# ITCH (E3 ubiquitin-protein ligase), Gallus gallus

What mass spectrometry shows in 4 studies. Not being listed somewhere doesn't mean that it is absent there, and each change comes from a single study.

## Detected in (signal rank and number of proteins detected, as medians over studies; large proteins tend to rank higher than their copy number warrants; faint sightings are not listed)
• brain | no. 2700 of 6300 (1 study)
• midbrain | no. 2800 of 5800 (1 study)
• liver | no. 3400 of 5300 (1 study)
• chondrogenic micromass culture | no. 3800 of 5900 (1 study)

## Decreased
• day 15 vs day 1 of chondrogenic culture — chondrogenic micromass cultures from chicken embryonic limb bud chondroprogenitor cells — 2.5× (n=3)